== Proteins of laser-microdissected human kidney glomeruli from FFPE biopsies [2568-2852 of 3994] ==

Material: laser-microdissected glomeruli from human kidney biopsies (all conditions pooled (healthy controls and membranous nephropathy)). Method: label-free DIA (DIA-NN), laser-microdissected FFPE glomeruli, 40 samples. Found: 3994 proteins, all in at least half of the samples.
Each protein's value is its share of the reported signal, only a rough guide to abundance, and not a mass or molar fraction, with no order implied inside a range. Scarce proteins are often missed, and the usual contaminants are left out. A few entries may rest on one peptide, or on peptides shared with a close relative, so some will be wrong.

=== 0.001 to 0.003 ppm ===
A2ML1 (Alpha-2-macroglobulin-like protein 1) [A8K2U0]; AAK1 (AP2-associated protein kinase 1) [Q2M2I8]; AARS2 (Alanine--tRNA ligase, mitochondrial) [Q5JTZ9]; ABCB1 (ATP-dependent translocase ABCB1) [P08183]; ABHD12 (Lysophosphatidylserine lipase ABHD12) [Q8N2K0]; ACAD9 (Complex I assembly factor ACAD9, mitochondrial) [Q9H845]; ACOX3 (Peroxisomal acyl-coenzyme A oxidase 3) [O15254]; ACTL6A (Actin-like protein 6A) [O96019]; ACTR1B (Beta-centractin) [P42025]; ADAMTSL5 (ADAMTS-like protein 5) [Q6ZMM2]; ADH6 (Alcohol dehydrogenase 6) [P28332]; AEBP1 (Adipocyte enhancer-binding protein 1) [Q8IUX7]; AGK (Acylglycerol kinase, mitochondrial) [Q53H12]; AHSG (Alpha-2-HS-glycoprotein) [P02765]; ANK2 (Ankyrin-2) [Q01484]; AP1S2 (AP-1 complex subunit sigma-2) [P56377]; AP1S3 (AP-1 complex subunit sigma-3) [Q96PC3]; APBB2 (Amyloid beta precursor protein binding family B member 2) [Q92870]; ARFGAP1 (ADP-ribosylation factor GTPase-activating protein 1) [Q8N6T3]; ARHGAP18 (Rho GTPase-activating protein 18) [Q8N392]; ARMC1 (Armadillo repeat-containing protein 1) [Q9NVT9]; ASPA (Aspartoacylase) [P45381]; ASPDH (Aspartate dehydrogenase domain-containing protein) [A6ND91]; ASPH (Aspartyl/asparaginyl beta-hydroxylase) [Q12797]; ATG3 (Ubiquitin-like-conjugating enzyme ATG3) [Q9NT62]; ATP5MK (ATP synthase F(0) complex subunit k, mitochondrial) [Q96IX5]; ATP6AP1 (V-type proton ATPase subunit S1) [Q15904]; ATXN2 (Ataxin-2) [Q99700]; B4GAT1 (Beta-1,4-glucuronyltransferase 1) [O43505].
C1QB (Complement C1q subcomponent subunit B) [P02746]; CA3 (Carbonic anhydrase 3) [P07451]; CAB39 (Calcium-binding protein 39) [Q9Y376]; CARM1 (Histone-arginine methyltransferase CARM1) [Q86X55]; CCDC124 (Coiled-coil domain-containing protein 124) [Q96CT7]; CCDC9 (Coiled-coil domain-containing protein 9) [Q9Y3X0]; CDK5RAP3 (CDK5 regulatory subunit-associated protein 3) [Q96JB5]; CEACAM1 (Cell adhesion molecule CEACAM1) [P13688]; CEMIP2 (Cell surface hyaluronidase CEMIP2) [Q9UHN6]; CFI (Complement factor I) [P05156]; CHI3L1 (Chitinase-3-like protein 1) [P36222]; CIAPIN1 (Anamorsin) [Q6FI81]; CLIC2 (Chloride intracellular channel protein 2) [O15247]; CNOT3 (CCR4-NOT transcription complex subunit 3) [O75175]; COL5A1 (Collagen alpha-1(V) chain) [P20908]; COLGALT1 (Procollagen galactosyltransferase 1) [Q8NBJ5]; COMMD9 (COMM domain-containing protein 9) [Q9P000]; COPS2 (COP9 signalosome complex subunit 2) [P61201]; COX7A2L (Cytochrome c oxidase subunit 7A2-like, mitochondrial) [O14548]; CSNK1A1 (Casein kinase I isoform alpha) [P48729]; CSNK1D (Casein kinase I isoform delta) [P48730]; CTSB (Cathepsin B) [P07858]; CTSS (Cathepsin S) [P25774]; CUL4B (Cullin-4B) [Q13620]; CYB5R2 (NADH-cytochrome b5 reductase 2) [Q6BCY4]; DCPS (m7GpppX diphosphatase) [Q96C86]; DCTD (Deoxycytidylate deaminase) [P32321]; DCTN4 (Dynactin subunit 4) [Q9UJW0]; DDX39A (ATP-dependent RNA helicase DDX39A) [O00148].
DHRS11 (Dehydrogenase/reductase SDR family member 11) [Q6UWP2]; DNAJB1 (DnaJ homolog subfamily B member 1) [P25685]; DNAJC10 (DnaJ homolog subfamily C member 10) [Q8IXB1]; DNASE2 (Deoxyribonuclease-2-alpha) [O00115]; DNM1L (Dynamin-1-like protein) [O00429]; DPM1 (Dolichol-phosphate mannosyltransferase subunit 1) [O60762]; DRG2 (Developmentally-regulated GTP-binding protein 2) [P55039]; EBNA1BP2 (Probable rRNA-processing protein EBP2) [Q99848]; EBP (3-beta-hydroxysteroid-Delta(8),Delta(7)-isomerase) [Q15125]; EDC4 (Enhancer of mRNA-decapping protein 4) [Q6P2E9]; EIF2B3 (Translation initiation factor eIF2B subunit gamma) [Q9NR50]; EIF3K (Eukaryotic translation initiation factor 3 subunit K) [Q9UBQ5]; EIF4E (Eukaryotic translation initiation factor 4E) [P06730]; EIF4G2 (Eukaryotic translation initiation factor 4 gamma 2) [P78344]; EIF5B (Eukaryotic translation initiation factor 5B) [O60841]; ELP1 (Elongator complex protein 1) [O95163]; EML3 (Echinoderm microtubule-associated protein-like 3) [Q32P44]; ENO2 (Gamma-enolase) [P09104]; EPN3 (Epsin-3) [Q9H201]; ERC1 (ELKS/Rab6-interacting/CAST family member 1) [Q8IUD2]; ESAM (Endothelial cell-selective adhesion molecule) [Q96AP7]; EXOC7 (Exocyst complex component 7) [Q9UPT5]; EXOSC2 (Exosome complex component RRP4) [Q13868]; FARSA (Phenylalanine--tRNA ligase alpha subunit) [Q9Y285]; FBXO22 (F-box only protein 22) [Q8NEZ5]; FCSK (L-fucose kinase) [Q8N0W3]; FDPS (Farnesyl pyrophosphate synthase) [P14324]; FKBP4 (Peptidyl-prolyl cis-trans isomerase FKBP4) [Q02790]; FMNL2 (Formin-like protein 2) [Q96PY5].
FMNL3 (Formin-like protein 3) [Q8IVF7]; FMR1 (Fragile X messenger ribonucleoprotein 1) [Q06787]; FRAS1 (Extracellular matrix organizing protein FRAS1) [Q86XX4]; FRY (Protein furry homolog) [Q5TBA9]; FYCO1 (FYVE and coiled-coil domain-containing protein 1) [Q9BQS8]; GCLC (Glutamate--cysteine ligase catalytic subunit) [P48506]; GHDC (GH3 domain-containing protein) [Q8N2G8]; GIMAP8 (GTPase IMAP family member 8) [Q8ND71]; GIPC2 (PDZ domain-containing protein GIPC2) [Q8TF65]; GIT1 (ARF GTPase-activating protein GIT1) [Q9Y2X7]; GK (Glycerol kinase) [P32189]; GLDC (Glycine dehydrogenase (decarboxylating), mitochondrial) [P23378]; GLYR1 (Cytokine-like nuclear factor N-PAC) [Q49A26]; GMDS (GDP-mannose 4,6 dehydratase) [O60547]; GMFB (Glia maturation factor beta) [P60983]; GMPR2 (GMP reductase 2) [Q9P2T1]; GNAI3 (Guanine nucleotide-binding protein G(i) subunit alpha-3) [P08754]; GNAO1 (Guanine nucleotide-binding protein G(o) subunit alpha) [P09471]; GPAA1 (GPI-anchor transamidase component GPAA1) [O43292]; GPRC5B (G-protein coupled receptor family C group 5 member B) [Q9NZH0]; GSTM2 (Glutathione S-transferase Mu 2) [P28161]; GUCY1A1 (Guanylate cyclase soluble subunit alpha-1) [Q02108]; GYS1 (Glycogen [starch] synthase, muscle) [P13807]; H6PD (GDH/6PGL endoplasmic bifunctional protein) [O95479]; HACE1 (E3 ubiquitin-protein ligase HACE1) [Q8IYU2]; HDDC2 (5'-deoxynucleotidase HDDC2) [Q7Z4H3]; HDHD5 (Haloacid dehalogenase-like hydrolase domain-containing 5) [Q9BXW7]; HERC4 (Probable E3 ubiquitin-protein ligase HERC4) [Q5GLZ8]; HLA-DQB1 (HLA class II histocompatibility antigen, DQ beta 1 chain) [P01920].
HNRNPDL (Heterogeneous nuclear ribonucleoprotein D-like) [O14979]; HNRNPLL (Heterogeneous nuclear ribonucleoprotein L-like) [Q8WVV9]; HNRNPUL1 (Heterogeneous nuclear ribonucleoprotein U-like protein 1) [Q9BUJ2]; HPGD (15-hydroxyprostaglandin dehydrogenase [NAD(+)]) [P15428]; HSP90AA2P (Heat shock protein HSP 90-alpha A2) [Q14568]; HSPB6 (Heat shock protein beta-6) [O14558]; IFIT1 (Antiviral innate immune response effector IFIT1) [P09914]; IFITM3 (Interferon-induced transmembrane protein 3) [Q01628]; IGKV1-5 (Immunoglobulin kappa variable 1-5) [P01602]; IPO9 (Importin-9) [Q96P70]; IRF2BPL (Probable E3 ubiquitin-protein ligase IRF2BPL) [Q9H1B7]; ITGA6 (Integrin alpha-6) [P23229]; KIFAP3 (Kinesin-associated protein 3) [Q92845]; KLC1 (Kinesin light chain 1) [Q07866]; KMO (Kynurenine 3-monooxygenase) [O15229]; KRAS (GTPase KRas) [P01116]; KYAT3 (Kynurenine--oxoglutarate transaminase 3) [Q6YP21]; LAMA4 (Laminin subunit alpha-4) [Q16363]; LCLAT1 (Lysocardiolipin acyltransferase 1) [Q6UWP7]; LEMD3 (Inner nuclear membrane protein Man1) [Q9Y2U8]; LTBP1 (Latent-transforming growth factor beta-binding protein 1) [Q14766]; LZTFL1 (Leucine zipper transcription factor-like protein 1) [Q9NQ48]; M6PR (Cation-dependent mannose-6-phosphate receptor) [P20645]; MAGED2 (Melanoma-associated antigen D2) [Q9UNF1]; MIA3 (Transport and Golgi organization protein 1 homolog) [Q5JRA6]; MPC2 (Mitochondrial pyruvate carrier 2) [O95563]; MPDU1 (Mannose-P-dolichol utilization defect 1 protein) [O75352]; MPP1 (55 kDa erythrocyte membrane protein) [Q00013]; MRPL27 (Large ribosomal subunit protein bL27m) [Q9P0M9].
MRPL46 (Large ribosomal subunit protein mL46) [Q9H2W6]; MRPL53 (Large ribosomal subunit protein mL53) [Q96EL3]; MRPS22 (Small ribosomal subunit protein mS22) [P82650]; MSRB3 (Methionine-R-sulfoxide reductase B3) [Q8IXL7]; MTA2 (Metastasis-associated protein MTA2) [O94776]; MTIF2 (Translation initiation factor IF-2, mitochondrial) [P46199]; MTPAP (Poly(A) RNA polymerase, mitochondrial) [Q9NVV4]; MVD (Diphosphomevalonate decarboxylase) [P53602]; MVK (Mevalonate kinase) [Q03426]; NACC1 (Nucleus accumbens-associated protein 1) [Q96RE7]; NADSYN1 (Glutamine-dependent NAD(+) synthetase) [Q6IA69]; NAT1 (Arylamine N-acetyltransferase 1) [P18440]; NCEH1 (Neutral cholesterol ester hydrolase 1) [Q6PIU2]; NDUFV3 (NADH dehydrogenase [ubiquinone] flavoprotein 3, mitochondrial) [P56181]; NENF (Neudesin) [Q9UMX5]; NFKB2 (Nuclear factor NF-kappa-B p100 subunit) [Q00653]; NMT1 (Glycylpeptide N-tetradecanoyltransferase 1) [P30419]; NOP2 (28S rRNA (cytosine(4447)-C(5))-methyltransferase) [P46087]; NOS1AP (Carboxyl-terminal PDZ ligand of neuronal nitric oxide synthase protein) [O75052]; NOS3 (Nitric oxide synthase 3) [P29474]; NRBP1 (Nuclear receptor-binding protein) [Q9UHY1]; NRGN (Neurogranin) [Q92686]; NT5DC1 (5'-nucleotidase domain-containing protein 1) [Q5TFE4]; NT5DC2 (5'-nucleotidase domain-containing protein 2) [Q9H857]; NUDT2 (Bis(5'-nucleosyl)-tetraphosphatase [asymmetrical]) [P50583]; NUP153 (Nuclear pore complex protein Nup153) [P49790]; NUP43 (Nucleoporin Nup43) [Q8NFH3]; NUP88 (Nuclear pore complex protein Nup88) [Q99567]; NXN (Nucleoredoxin) [Q6DKJ4].
OSGEP (tRNA N6-adenosine threonylcarbamoyltransferase) [Q9NPF4]; PAICS (Bifunctional phosphoribosylaminoimidazole carboxylase/phosphoribosylaminoimidazole succinocarboxamide synthetase) [P22234]; PALM3 (Paralemmin-3) [A6NDB9]; PALS2 (Protein PALS2) [Q9NZW5]; PCNA (Proliferating cell nuclear antigen) [P12004]; PDE12 (2',5'-phosphodiesterase 12) [Q6L8Q7]; PDE4DIP (Myomegalin) [Q5VU43]; PDP1 ([Pyruvate dehydrogenase [acetyl-transferring]]-phosphatase 1, mitochondrial) [Q9P0J1]; PDPR (Pyruvate dehydrogenase phosphatase regulatory subunit, mitochondrial) [Q8NCN5]; PDS5B (Sister chromatid cohesion protein PDS5 homolog B) [Q9NTI5]; PIK3R4 (Phosphoinositide 3-kinase regulatory subunit 4) [Q99570]; PIN1 (Peptidyl-prolyl cis-trans isomerase NIMA-interacting 1) [Q13526]; PIN4 (Peptidyl-prolyl cis-trans isomerase NIMA-interacting 4) [Q9Y237]; PITPNB (Phosphatidylinositol transfer protein beta isoform) [P48739]; PLAA (Phospholipase A-2-activating protein) [Q9Y263]; PLBD1 (Phospholipase B-like 1) [Q6P4A8]; PLGRKT (Plasminogen receptor (KT)) [Q9HBL7]; POLDIP2 (Polymerase delta-interacting protein 2) [Q9Y2S7]; POLR2E (DNA-directed RNA polymerases I, II, and III subunit RPABC1) [P19388]; PPIL4 (Peptidyl-prolyl cis-trans isomerase-like 4) [Q8WUA2]; PPME1 (Protein phosphatase methylesterase 1) [Q9Y570]; PRDX4 (Peroxiredoxin-4) [Q13162]; PRKACA (cAMP-dependent protein kinase catalytic subunit alpha) [P17612]; PRKACB (cAMP-dependent protein kinase catalytic subunit beta) [P22694]; PRKCA (Protein kinase C alpha type) [P17252]; PRKCI (Protein kinase C iota type) [P41743]; PRPF19 (Pre-mRNA-processing factor 19) [Q9UMS4]; PSMC6 (26S proteasome regulatory subunit 10B) [P62333]; PSMD12 (26S proteasome non-ATPase regulatory subunit 12) [O00232].
PTBP3 (Polypyrimidine tract-binding protein 3) [O95758]; PUS1 (Pseudouridylate synthase 1 homolog) [Q9Y606]; PYM1 (Partner of Y14 and mago) [Q9BRP8]; RAB12 (Ras-related protein Rab-12) [Q6IQ22]; RAB1A (Ras-related protein Rab-1A) [P62820]; RAB4B (Ras-related protein Rab-4B) [P61018]; RBM39 (RNA-binding protein 39) [Q14498]; RGL2 (Ral guanine nucleotide dissociation stimulator-like 2) [O15211]; RMDN1 (Regulator of microtubule dynamics protein 1) [Q96DB5]; RNASE4 (Ribonuclease 4) [P34096]; RNASE6 (Ribonuclease K6) [Q93091]; ROCK1 (Rho-associated protein kinase 1) [Q13464]; RPL34 (Large ribosomal subunit protein eL34) [P49207]; RPRD2 (Regulation of nuclear pre-mRNA domain-containing protein 2) [Q5VT52]; RRAGB (Ras-related GTP-binding protein B) [Q5VZM2]; RWDD4 (RWD domain-containing protein 4) [Q6NW29]; SAFB2 (Scaffold attachment factor B2) [Q14151]; SARS2 (Serine--tRNA ligase, mitochondrial) [Q9NP81]; SART3 (Spliceosome associated factor 3, U4/U6 recycling protein) [Q15020]; SAT2 (Thialysine N-epsilon-acetyltransferase) [Q96F10]; SDC4 (Syndecan-4) [P31431]; SDF4 (45 kDa calcium-binding protein) [Q9BRK5]; SEC16A (Protein transport protein Sec16A) [O15027]; SEC23IP (SEC23-interacting protein) [Q9Y6Y8]; SELENOH (Selenoprotein H) [Q8IZQ5]; SETD3 (Actin-histidine N-methyltransferase) [Q86TU7]; SF3A3 (Splicing factor 3A subunit 3) [Q12874]; SLC12A7 (Solute carrier family 12 member 7) [Q9Y666]; SLC22A11 (Solute carrier family 22 member 11) [Q9NSA0].
SLC27A4 (Long-chain fatty acid transport protein 4) [Q6P1M0]; SNX12 (Sorting nexin-12) [Q9UMY4]; SNX17 (Sorting nexin-17) [Q15036]; SNX18 (Sorting nexin-18) [Q96RF0]; SON (Protein SON) [P18583]; SPATS2L (SPATS2-like protein) [Q9NUQ6]; SPON1 (Spondin-1) [Q9HCB6]; SRGAP1 (SLIT-ROBO Rho GTPase-activating protein 1) [Q7Z6B7]; SRP68 (Signal recognition particle subunit SRP68) [Q9UHB9]; SSH3 (Protein phosphatase Slingshot homolog 3) [Q8TE77]; STBD1 (Starch-binding domain-containing protein 1) [O95210]; STIM1 (Stromal interaction molecule 1) [Q13586]; STK38 (Serine/threonine-protein kinase 38) [Q15208]; STX12 (Syntaxin-12) [Q86Y82]; SUGCT (Succinyl-CoA:glutarate CoA-transferase) [Q9HAC7]; SUPV3L1 (ATP-dependent RNA helicase SUPV3L1, mitochondrial) [Q8IYB8]; TAPT1 (Transmembrane anterior posterior transformation protein 1 homolog) [Q6NXT6]; TBC1D9B (TBC1 domain family member 9B) [Q66K14]; TCIRG1 (V-type proton ATPase 116 kDa subunit a 3) [Q13488]; TEK (Angiopoietin-1 receptor) [Q02763]; TES (Testin) [Q9UGI8]; TEX264 (Testis-expressed protein 264) [Q9Y6I9]; THRAP3 (Thyroid hormone receptor-associated protein 3) [Q9Y2W1]; TIMM13 (Mitochondrial import inner membrane translocase subunit Tim13) [Q9Y5L4]; TIMM44 (Mitochondrial import inner membrane translocase subunit TIM44) [O43615]; TMED4 (Transmembrane emp24 domain-containing protein 4) [Q7Z7H5]; TMEM160 (Transmembrane protein 160) [Q9NX00]; TMX2 (Thioredoxin-related transmembrane protein 2) [Q9Y320]; TOMM70 (Mitochondrial import receptor subunit TOM70) [O94826].
TP53I3 (Quinone oxidoreductase PIG3) [Q53FA7]; TPK1 (Thiamine pyrophosphokinase 1) [Q9H3S4]; TPRN (Taperin) [Q4KMQ1]; TUSC2 (Tumor suppressor candidate 2) [O75896]; TXLNA (Alpha-taxilin) [P40222]; UBR1 (E3 ubiquitin-protein ligase UBR1) [Q8IWV7]; UBXN6 (UBX domain-containing protein 6) [Q9BZV1]; UMPS (Uridine 5'-monophosphate synthase) [P11172]; UPB1 (Beta-ureidopropionase) [Q9UBR1]; USP24 (Ubiquitin carboxyl-terminal hydrolase 24) [Q9UPU5]; USP39 (Ubiquitin carboxyl-terminal hydrolase 39) [Q53GS9]; USP47 (Ubiquitin carboxyl-terminal hydrolase 47) [Q96K76]; USP7 (Ubiquitin carboxyl-terminal hydrolase 7) [Q93009]; VAMP8 (Vesicle-associated membrane protein 8) [Q9BV40]; VAPB (Vesicle-associated membrane protein-associated protein B/C) [O95292]; VMA21 (Vacuolar ATPase assembly integral membrane protein VMA21) [Q3ZAQ7]; VPS37C (Vacuolar protein sorting-associated protein 37C) [A5D8V6]; VPS4B (Vacuolar protein sorting-associated protein 4B) [O75351]; VTA1 (Vacuolar protein sorting-associated protein VTA1 homolog) [Q9NP79]; WASL (Actin nucleation-promoting factor WASL) [O00401]; WDR45B (WD repeat domain phosphoinositide-interacting protein 3) [Q5MNZ6]; XRCC1 (DNA repair protein XRCC1) [P18887]; YARS1 (Tyrosine--tRNA ligase, cytoplasmic) [P54577]; ZNRF2 (E3 ubiquitin-protein ligase ZNRF2) [Q8NHG8].